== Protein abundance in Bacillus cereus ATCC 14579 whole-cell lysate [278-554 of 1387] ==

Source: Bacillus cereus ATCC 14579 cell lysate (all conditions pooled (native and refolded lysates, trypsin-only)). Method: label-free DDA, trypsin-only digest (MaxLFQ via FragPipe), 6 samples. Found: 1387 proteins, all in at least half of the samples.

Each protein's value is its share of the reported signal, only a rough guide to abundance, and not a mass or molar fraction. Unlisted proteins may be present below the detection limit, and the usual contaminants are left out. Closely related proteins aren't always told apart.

BC_5336 (Sporulation initiation phosphotransferase F): 0.053%; pheT (Phenylalanine--tRNA ligase beta subunit): 0.053%; BC_4614 (Xaa-Pro dipeptidase): 0.053%; BC_4160 (Dihydrolipoyl dehydrogenase): 0.053%; trmFO (Methylenetetrahydrofolate--tRNA-(uracil-5-)-methyltransferase TrmFO): 0.053%; BC_1850 (Transcriptional regulator): 0.053%; BC_0397 (Hypothetical Cytosolic Protein): 0.053%; BC_3850 (Malonyl CoA-acyl carrier protein transacylase): 0.052%; trhO (tRNA uridine(34) hydroxylase): 0.052%; aspS (Aspartate--tRNA(Asp/Asn) ligase): 0.052%; BC_0376 (Alkyl hydroperoxide reductase subunit F): 0.052%; nusB (Transcription antitermination protein NusB): 0.051%; BC_4183 (Biotin carboxylase): 0.051%; BC_1454 (Pit accessory protein): 0.051%; dltA (D-alanine--D-alanyl carrier protein ligase): 0.051%; ssb (Single-stranded DNA-binding protein): 0.051%; BC_4625 (Universal stress protein): 0.051%; BC_1066 (Signal transduction protein TRAP): 0.05%; argS (Arginine--tRNA ligase): 0.05%; BC_1544 (DUF4264 domain-containing protein): 0.05%; BC_1654 (Chemotaxis protein cheV): 0.049%; BC_0748 (ThiS protein): 0.049%; BC_2578 (Phage protein): 0.049%; BC_0003 (Uncharacterized protein): 0.049%; BC_0892 (Phage protein): 0.048%; ribH (6,7-dimethyl-8-ribityllumazine synthase): 0.048%; deoD (Purine nucleoside phosphorylase DeoD-type): 0.048%; hslO (33 kDa chaperonin): 0.048%; BC_4571 (Deblocking aminopeptidase): 0.047%; BC_4980 (IscU protein): 0.047%.
proS1 (Proline--tRNA ligase 1): 0.047%; metG1 (Methionine--tRNA ligase 1): 0.046%; pdxT (Pyridoxal 5'-phosphate synthase subunit PdxT): 0.046%; BC_4015 (Oligo-1,6-glucosidase): 0.046%; rbfA (Ribosome-binding factor A): 0.045%; rpmG2 (Large ribosomal subunit protein bL33B): 0.045%; BC_1822 (Pyrimidine-nucleoside phosphorylase): 0.044%; ileS1 (Isoleucine--tRNA ligase 1): 0.044%; BC_5064 (SET domain-containing protein): 0.044%; BC_4091 (Ferric uptake regulation protein): 0.044%; BC_3950 (Peptidyl-prolyl cis-trans isomerase): 0.044%; BC_0360 (Aminopeptidase): 0.044%; rph (Ribonuclease PH): 0.043%; BC_2157 (Bacilliredoxin BC_2157): 0.043%; BC_4992 (Arsenate reductase family protein): 0.043%; nadE (NH(3)-dependent NAD(+) synthetase): 0.043%; BC_4968 (Transcriptional activator tipA): 0.043%; BC_0246 (Hydrolase (HAD superfamily)): 0.043%; tgt (Queuine tRNA-ribosyltransferase): 0.043%; cshA (DEAD-box ATP-dependent RNA helicase CshA): 0.042%; BC_0075 (Cysteine synthase): 0.042%; efp (Elongation factor P): 0.042%; pyrH (Uridylate kinase): 0.042%; atpC (ATP synthase epsilon chain): 0.042%; BC_4981 (Cysteine desulfurase): 0.042%; fabH1 (Beta-ketoacyl-[acyl-carrier-protein] synthase III 1): 0.042%; BC_0168 (Iron-sulfur cluster carrier protein): 0.042%; sigA (RNA polymerase sigma factor SigA): 0.042%; BC_3688 (UPF0291 protein BC_3688): 0.042%; BC_0800 (Group-specific protein): 0.041%.
BC_4918 (UTP--glucose-1-phosphate uridylyltransferase): 0.041%; BC_4919 (Phosphoglucomutase): 0.04%; BC_5413 (Phosphomethylpyramidine kinase): 0.04%; BC_4151 (Bacilliredoxin BC_4151): 0.04%; der (GTPase Der): 0.039%; BC_p0010 (Hypothetical cytosolic protein): 0.039%; pfkA (ATP-dependent 6-phosphofructokinase): 0.039%; BC_0442 (Tellurium resistance protein terD): 0.039%; ispF (2-C-methyl-D-erythritol 2,4-cyclodiphosphate synthase): 0.038%; BC_1345 (DUF2187 domain-containing protein): 0.038%; panD (Aspartate 1-decarboxylase): 0.038%; murC (UDP-N-acetylmuramate--L-alanine ligase): 0.037%; BC_4672 (Catabolite control protein A): 0.037%; pheS (Phenylalanine--tRNA ligase alpha subunit): 0.037%; BC_4516 (succinate dehydrogenase): 0.037%; BC_2011 (Non-specific DNA-binding protein Dps / Iron-binding ferritin-like antioxidant protein / Ferroxidase): 0.037%; BC_4942 (PhnA protein): 0.037%; BC_4094 (ADP-ribose pyrophosphatase): 0.037%; BC_0546 (Putative tRNA (cytidine(34)-2'-O)-methyltransferase): 0.037%; BC_4735 (HAD family hydrolase): 0.036%; def2 (Peptide deformylase 2): 0.036%; BC_4390 (Tetratricopeptide repeat family protein): 0.036%; BC_5463 (Two-component response regulator yycF): 0.036%; BC_0066 (S1-type RNA-binding domain): 0.036%; BC_0584 (Acetyltransferase): 0.036%; disA (DNA integrity scanning protein DisA): 0.035%; hemL2 (Glutamate-1-semialdehyde 2,1-aminomutase 2): 0.035%; BC_4287 (Hypothetical Cytosolic Protein): 0.034%; BC_4298 (Cytidine deaminase): 0.034%; BC_5119 (Uncharacterized protein): 0.034%.
BC_4702 (Xaa-His dipeptidase): 0.033%; BC_0678 (Methyl-accepting chemotaxis protein): 0.033%; BC_2439 (Aminoacyl-histidine dipeptidase): 0.033%; BC_4693 (Deblocking aminopeptidase): 0.033%; BC_4442 (Septum site-determining protein MinD): 0.033%; ddlB (D-alanine--D-alanine ligase B): 0.033%; BC_1477 (Transcriptional regulatory protein resD): 0.032%; BC_0052 (Translation initiation inhibitor): 0.032%; BC_5122 (Hypothetical Cytosolic Protein): 0.032%; BC_1958 (3-oxoacyl-[acyl-carrier protein] reductase): 0.032%; BC_1385 (Thioredoxin): 0.032%; rpe (Ribulose-phosphate 3-epimerase): 0.032%; BC_4653 (GAF domain-containing proteins): 0.032%; BC_1036 (Glycerol-3-phosphate dehydrogenase): 0.031%; BC_1193 (Oligoendopeptidase F): 0.031%; BC_5378 (Probable tautomerase BC_5378): 0.031%; rplI (Large ribosomal subunit protein bL9): 0.031%; BC_4963 (Hypothetical Cytosolic Protein): 0.031%; BC_4306 (GatB/Yqey domain protein): 0.031%; BC_3774 (Pyruvate synthase alpha chain): 0.031%; ispG (4-hydroxy-3-methylbut-2-en-1-yl diphosphate synthase (flavodoxin)): 0.031%; BC_4951 (Disulfide oxidoreductase): 0.03%; BC_4258 (Hydroxyacylglutathione hydrolase): 0.03%; recA (Protein RecA): 0.03%; hfq (RNA-binding protein Hfq): 0.03%; rnr (Ribonuclease R): 0.03%; rnj (Ribonuclease J): 0.03%; mnmG (tRNA uridine 5-carboxymethylaminomethyl modification enzyme MnmG): 0.03%; BC_0868 (NADP-dependent glyceraldehyde-3-phosphate dehydrogenase): 0.03%; dapB (4-hydroxy-tetrahydrodipicolinate reductase): 0.03%.
cspC (Cold shock-like protein CspC): 0.03%; BC_1741 (NAD-dependent malic enzyme): 0.03%; thiG (Thiazole synthase): 0.029%; BC_4909 (Kinase-associated protein B): 0.029%; obg (GTPase Obg): 0.029%; BC_4676 (Hypothetical Cytosolic Protein): 0.029%; azoR3 (FMN-dependent NADH:quinone oxidoreductase 3): 0.029%; BC_3771 (IG hypothetical 16757): 0.029%; dltC (D-alanyl carrier protein): 0.029%; purH (Bifunctional purine biosynthesis protein PurH): 0.029%; BC_1652 (DUF3964 domain-containing protein): 0.028%; queF (NADPH-dependent 7-cyano-7-deazaguanine reductase): 0.028%; guaC (GMP reductase): 0.028%; secA (Protein translocase subunit SecA): 0.028%; BC_0517 (Thioredoxin-dependent thiol peroxidase): 0.028%; BC_4915 (ComA operon protein 2): 0.028%; BC_4380 (UPF0473 protein BC_4380): 0.028%; BC_4816 (DAGKc domain-containing protein): 0.028%; nfo (Probable endonuclease 4): 0.028%; BC_3777 (IG hypothetical 15594): 0.028%; BC_1519 (TPR-repeat-containing protein): 0.028%; lexA (LexA repressor): 0.028%; BC_3987 (NRDH-redoxin): 0.027%; BC_0002 (Beta sliding clamp): 0.027%; ydgI (NAD(P)H nitroreductase): 0.027%; BC_5263 (UDP-glucose 4-epimerase): 0.027%; BC_4658 (Maltose O-acetyltransferase): 0.027%; hemL1 (Glutamate-1-semialdehyde 2,1-aminomutase 1): 0.027%; BC_5448 (UDP-glucose 4-epimerase): 0.027%; BC_5044 (Non-specific DNA-binding protein Dps / Iron-binding ferritin-like antioxidant protein / Ferroxidase): 0.027%.
hprK (HPr kinase/phosphorylase): 0.027%; cysS (Cysteine--tRNA ligase): 0.026%; BC_3600 (Protease HhoA): 0.026%; dapA (4-hydroxy-tetrahydrodipicolinate synthase): 0.026%; BC_1640 (Flagellar biosynthesis protein FlgG): 0.026%; gpsB (Cell cycle protein GpsB): 0.026%; BC_4475 (Osmotically inducible protein C): 0.026%; gyrB (DNA gyrase subunit B): 0.026%; mnmA (tRNA-specific 2-thiouridylase MnmA): 0.026%; BC_2942 (Chorismate mutase): 0.026%; fabZ (3-hydroxyacyl-[acyl-carrier-protein] dehydratase FabZ): 0.026%; BC_5130 (Carboxylesterase): 0.025%; BC_4198 (Xaa-Pro dipeptidase): 0.025%; BC_1226 (Acetyl esterase): 0.025%; BC_0353 (DAGKc domain-containing protein): 0.024%; atpH (ATP synthase subunit delta): 0.024%; BC_4260 (Glucokinase): 0.024%; dnaJ (Chaperone protein DnaJ): 0.024%; BC_1823 (Cytidine deaminase): 0.024%; fumC (Fumarate hydratase class II): 0.024%; BC_4366 (Cystathionine beta-lyase): 0.024%; BC_4815 (Hypoxanthine phosphoribosyltransferase): 0.024%; BC_2713 (UvrC-like protein): 0.023%; polC (DNA polymerase III PolC-type): 0.023%; BC_3966 (Phosphoesterase): 0.023%; BC_3961 (UPF0223 protein BC_3961): 0.023%; mntR (HTH-type transcriptional regulator MntR): 0.023%; BC_1350 (Abortive phage infection protein): 0.023%; BC_4208 (Filamentous hemagglutinin): 0.023%; nadK2 (NAD kinase 2): 0.023%.
BC_1575 (DUF2533 domain-containing protein): 0.023%; gmk (Guanylate kinase): 0.023%; mtaD (5-methylthioadenosine/S-adenosylhomocysteine deaminase): 0.022%; BC_5433 (ABC transporter ATP-binding protein uup): 0.022%; BC_4469 (Delta-aminolevulinic acid dehydratase): 0.022%; BC_0102 (Negative regulator of genetic competence clpC/mecB): 0.022%; atpG (ATP synthase gamma chain): 0.022%; sepF (Cell division protein SepF): 0.022%; cmk (Cytidylate kinase): 0.022%; BC_3803 (Zinc protease): 0.022%; BC_1628 (Chemotaxis protein CheA): 0.022%; BC_0025 (Nucleoid-associated protein BC_0025): 0.022%; BC_3309 (Hypothetical Cytosolic Protein): 0.022%; BC_3277 (Hypothetical Cytosolic Protein): 0.022%, seen in 5 of 6; cpfC1 (Coproporphyrin III ferrochelatase 1): 0.022%; BC_0380 (L-fuculose phosphate aldolase): 0.022%; BC_0080 (7,8-dihydroneopterin aldolase): 0.021%; BC_0325 (Adenylosuccinate lyase): 0.021%; BC_0597 (Nicotinate phosphoribosyltransferase): 0.021%; BC_4308 (Fe-S oxidoreductase): 0.021%; BC_4177 (Dimethylallyltransferase): 0.021%; BC_4961 (Hypothetical Cytosolic Protein): 0.021%; murD (UDP-N-acetylmuramoylalanine--D-glutamate ligase): 0.021%; BC_2151 (ABC transporter ATP-binding protein uup): 0.021%; BC_4743 (ABC transporter ATP-binding protein): 0.021%; BC_0447 (Tellurite resistance protein): 0.021%; tyrS2 (Tyrosine--tRNA ligase 2): 0.021%; BC_1576 (Thiosulfate sulfurtransferase): 0.021%; scpB (Segregation and condensation protein B): 0.021%; BC_5351 (Bacillolysin): 0.021%.
ldh2 (L-lactate dehydrogenase 2): 0.021%; lepA (Elongation factor 4): 0.02%; BC_1436 (Phage shock protein A): 0.02%; murF (UDP-N-acetylmuramoyl-tripeptide--D-alanyl-D-alanine ligase): 0.02%; BC_0595 (Cadmium efflux system accessory protein): 0.02%; BC_4493 (dITP/XTP pyrophosphatase): 0.02%; fmt (Methionyl-tRNA formyltransferase): 0.02%; BC_0502 (Hypothetical Cytosolic Protein): 0.02%; BC_1338 (Oligoendopeptidase F): 0.02%; BC_5121 (Uncharacterized protein): 0.02%; azoR2 (FMN-dependent NADH:quinone oxidoreductase 2): 0.02%; BC_1996 (Transcription state regulatory protein abrB): 0.02%; BC_1049 (Bis(5'-nucleosyl)-tetraphosphatase (Asymmetrical)): 0.02%; lutC (Lactate utilization protein C): 0.019%; BC_4962 (Fructose-1,6-bisphosphatase): 0.019%; BC_1355 (Ribonucleoside-diphosphate reductase subunit beta): 0.019%; hslU (ATP-dependent protease ATPase subunit HslU): 0.019%; BC_0449 (UPF0435 protein BC_0449): 0.019%; BC_3699 (Antigen): 0.019%; BC_3791 (Nucleoside-binding protein): 0.019%; BC_1172 (ComZ protein): 0.019%; asnA (Aspartate--ammonia ligase): 0.019%; BC_1376 (Flavodoxin): 0.019%; BC_0217 (2,5-diketo-D-gluconic acid reductase): 0.019%; prsA1 (Foldase protein PrsA 1): 0.018%; drdI (5-deoxyribose 1-phosphate isomerase): 0.018%; lutA (Lactate utilization protein A): 0.018%; ftsA (Cell division protein FtsA): 0.018%; BC_0901 (Deblocking aminopeptidase): 0.018%; coaX (Type III pantothenate kinase): 0.018%.
purS (Phosphoribosylformylglycinamidine synthase subunit PurS): 0.018%; yhaM (3'-5' exoribonuclease YhaM): 0.018%; BC_5272 (Carbamoyl-phosphate synthase small chain): 0.018%; BC_5006 (proline dehydrogenase): 0.018%; lipM (Octanoyltransferase LipM): 0.018%; isdG (Heme-degrading monooxygenase): 0.018%; recG (ATP-dependent DNA helicase RecG): 0.018%; BC_3792 (Transcriptional regulator, GntR family): 0.018%; luxS (S-ribosylhomocysteine lyase): 0.018%; recR (Recombination protein RecR): 0.017%; BC_4523 (Electron transfer flavoprotein beta-subunit): 0.017%; rsfS (Ribosomal silencing factor RsfS): 0.017%; BC_5376 (Hypothetical Cytosolic Protein): 0.017%; ligA (DNA ligase): 0.017%; BC_4168 (HTH cro/C1-type domain-containing protein): 0.017%; map (Methionine aminopeptidase): 0.017%; BC_4959 (4-nitrophenylphosphatase): 0.017%; BC_5273 (UDP-4-keto-6-deoxy-sugar C-4-aminotransferase): 0.017%; speB (Agmatinase): 0.017%; trmB (tRNA (guanine-N(7)-)-methyltransferase): 0.017%; BC_2204 (Asparagine synthetase, glutamine-hydrolyzing): 0.017%; miaB (tRNA-2-methylthio-N(6)-dimethylallyladenosine synthase): 0.017%; BC_1651 (Flagellar hook protein FlgE): 0.017%; BC_2179 (Acetyltransferase): 0.017%; carB (Carbamoyl phosphate synthase large chain): 0.016%; BC_5120 (Hypothetical Cytosolic Protein): 0.016%; BC_2220 (Alcohol dehydrogenase): 0.016%; rsmH (Ribosomal RNA small subunit methyltransferase H): 0.016%; rimM (Ribosome maturation factor RimM): 0.016%; BC_3023 (Hypothetical Cytosolic Protein): 0.016%.
BC_0082 (Transcriptional regulator, Xre family): 0.016%; prmA (Ribosomal protein L11 methyltransferase): 0.016%; BC_1472 (Pseudouridine synthase): 0.016%; BC_0742 (Aminopyrimidine aminohydrolase): 0.016%; BC_4791 (Carbonic anhydrase): 0.016%; BC_1354 (Ribonucleoside-diphosphate reductase): 0.016%; BC_1086 (lipoate--protein ligase): 0.016%.